Proteins captured from live human Jurkat cells by sulfur(VI) fluoride kinase probe 5b

Probe 5b is an analogue of the pan-kinase probe XO44 that carries a different, highly reactive sulfur(VI) fluoride electrophile in place of the original. These electrophiles can react with lysine, tyrosine, histidine and serine residues. Jurkat T cells were exposed to the probe or DMSO, and labelled proteins were clicked to biotin-azide and pulled down on NeutrAvidin.

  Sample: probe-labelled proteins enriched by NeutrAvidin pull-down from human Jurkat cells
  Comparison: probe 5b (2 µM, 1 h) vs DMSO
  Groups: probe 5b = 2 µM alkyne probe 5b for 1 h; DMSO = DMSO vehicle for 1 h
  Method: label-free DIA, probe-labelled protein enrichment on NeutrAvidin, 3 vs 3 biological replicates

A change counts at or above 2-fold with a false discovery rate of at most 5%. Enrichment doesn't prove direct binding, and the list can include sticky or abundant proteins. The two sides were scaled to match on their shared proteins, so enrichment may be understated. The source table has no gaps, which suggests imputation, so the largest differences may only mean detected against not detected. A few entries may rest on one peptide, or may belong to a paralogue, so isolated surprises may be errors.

Of 4737 proteins compared, 61 were enriched.

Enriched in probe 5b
Protein FAM168A (FAM168A): 25×, 3/3 agree, q=0.02; RNA-binding protein 3 (RBM3): 21×, 3/3 agree, q=0.005; Thymidine kinase 2, mitochondrial (TK2): 18×, 3/3 agree, q=0.006; Cold-inducible RNA-binding protein (CIRBP): 17×, 3/3 agree, q=0.006; NAD-dependent malic enzyme, mitochondrial (ME2): 15×, 3/3 agree, q=0.0007; 7-methylguanosine phosphate-specific 5'-nucleotidase (NT5C3B): 14×, 3/3 agree, q=0.004; tRNA (carboxymethyluridine(34)-5-O)-methyltransferase ALKBH8 (ALKBH8): 12×, 3/3 agree, q=0.006; Carboxylesterase 3 (CES3): 10×, 3/3 agree, q=0.006; KH domain-containing, RNA-binding, signal transduction-associated protein 3 (KHDRBS3): 9.8×, 3/3 agree, q=0.04; Peroxisomal membrane protein PEX14 (PEX14): 8.9×, 3/3 agree, q=0.05; Protein mono-ADP-ribosyltransferase PARP16 (PARP16): 6.8×, 3/3 agree, q=0.006; Large ribosomal subunit protein mL46 (MRPL46): 6.8×, 3/3 agree, q=0.02; Coiled-coil domain-containing protein 97 (CCDC97): 6.3×, 3/3 agree, q=0.008; Nucleobindin-2 (NUCB2): 5.4×, 3/3 agree, q=0.04; Prostaglandin reductase 2 (PTGR2): 5.2×, 3/3 agree, q=0.006; Single-stranded DNA-binding protein 3 (SSBP3): 5×, 3/3 agree, q=0.01; Dephospho-CoA kinase domain-containing protein (DCAKD): 4.9×, 3/3 agree, q=0.008; Fatty acid-binding protein 5 (FABP5): 4.9×, 3/3 agree, q=0.006; SEC23-interacting protein (SEC23IP): 4.8×, 3/3 agree, q=0.006; Peroxisomal acyl-coenzyme A oxidase 1 (ACOX1): 4.5×, 3/3 agree, q=0.05; Saccharopine dehydrogenase-like oxidoreductase (SCCPDH): 4.4×, 3/3 agree, q=0.003.
Tyrosine-protein kinase JAK1 (JAK1): 4.3×, 3/3 agree, q=0.006; Adipocyte plasma membrane-associated protein (APMAP): 4.3×, 3/3 agree, q=0.005; Multidrug resistance-associated protein 1 (ABCC1): 4.3×, 3/3 agree, q=0.005; Far upstream element-binding protein 1 (FUBP1): 4.3×, 3/3 agree, q=0.003; Palmitoyl-protein thioesterase ABHD10, mitochondrial (ABHD10): 4.3×, 3/3 agree, q=0.01; TATA-binding protein-associated factor 2N (TAF15): 3.9×, 3/3 agree, q=0.003; Heterogeneous nuclear ribonucleoprotein D-like (HNRNPDL): 3.6×, 3/3 agree, q=0.006; Cyclin-dependent kinase 5 (CDK5): 3.6×, 3/3 agree, q=0.004; Deoxycytidine kinase (DCK): 3.6×, 3/3 agree, q=0.005; Aurora kinase B (AURKB): 3.4×, 3/3 agree, q=0.006; RNA-binding protein FUS (FUS): 3.3×, 3/3 agree, q=0.008; CTP synthase 1 (CTPS1): 3.2×, 3/3 agree, q=0.02; tRNA (guanine(10)-N(2))-methyltransferase TRMT11 (TRMT11): 3.2×, 3/3 agree, q=0.02; Thyroid hormone receptor-associated protein 3 (THRAP3): 3.2×, 3/3 agree, q=0.006; RNA-binding motif, single-stranded-interacting protein 1 (RBMS1/RBMS3): 2.9×, 3/3 agree, q=0.02; 2-oxoisovalerate dehydrogenase subunit alpha, mitochondrial (BCKDHA): 2.9×, 3/3 agree, q=0.03; Cyclin-dependent kinase 2 (CDK2): 2.7×, 3/3 agree, q=0.006; ATP synthase F(0) complex subunit a (MT-ATP6): 2.7×, 3/3 agree, q=0.02; Ubiquitin-associated protein 2-like (UBAP2L): 2.6×, 3/3 agree, q=0.03; Spermatogenesis-defective protein 39 homolog (VIPAS39): 2.6×, 3/3 agree, q=0.03; U6 snRNA-associated Sm-like protein LSm6 (LSM6): 2.6×, 3/3 agree, q=0.04.
Heterogeneous nuclear ribonucleoprotein D0 (HNRNPD): 2.5×, 3/3 agree, q=0.04; Far upstream element-binding protein 2 (KHSRP): 2.5×, 3/3 agree, q=0.01; Heterogeneous nuclear ribonucleoprotein U-like protein 2 (HNRNPUL2): 2.5×, 3/3 agree, q=0.02; SLIT-ROBO Rho GTPase-activating protein 2 (SRGAP2): 2.5×, 3/3 agree, q=0.04; Ataxin-2-like protein (ATXN2L): 2.4×, 3/3 agree, q=0.006; Heterogeneous nuclear ribonucleoprotein H3 (HNRNPH3): 2.4×, 3/3 agree, q=0.02; YTH domain-containing protein 1 (YTHDC1): 2.4×, 3/3 agree, q=0.05; YLP motif-containing protein 1 (YLPM1): 2.4×, 3/3 agree, q=0.01; TraB domain-containing protein (TRABD): 2.4×, 3/3 agree, q=0.04; Dehydrogenase/reductase SDR family member 7 (DHRS7): 2.4×, 3/3 agree, q=0.04; Cyclin-dependent kinase 1 (CDK1): 2.3×, 3/3 agree, q=0.02; RNA-binding protein Raly (RALY): 2.2×, 3/3 agree, q=0.03; YTH domain-containing family protein 2 (YTHDF2): 2.2×, 3/3 agree, q=0.03; Nucleolysin TIAR (TIAL1): 2.1×, 3/3 agree, q=0.03; AT-rich interactive domain-containing protein 1A (ARID1A): 2.1×, 3/3 agree, q=0.03; Prosaposin (PSAP): 2.1×, 3/3 agree, q=0.04; Heterogeneous nuclear ribonucleoproteins A2/B1 (HNRNPA2B1): 2.1×, 3/3 agree, q=0.04; RNA-binding protein EWS (EWSR1): 2.1×, 3/3 agree, q=0.02; CAAX prenyl protease 1 homolog (ZMPSTE24): 2×, 3/3 agree, q=0.04.

This list is led by non-kinase proteins. They include RNA-binding proteins (RBM3, CIRBP, KHDRBS3, FUBP1, TAF15) and metabolic enzymes such as ME2, NT5C3B and CES3, which points to considerable off-target reactivity. Among the few kinases captured are JAK1 and the nucleoside kinase TK2.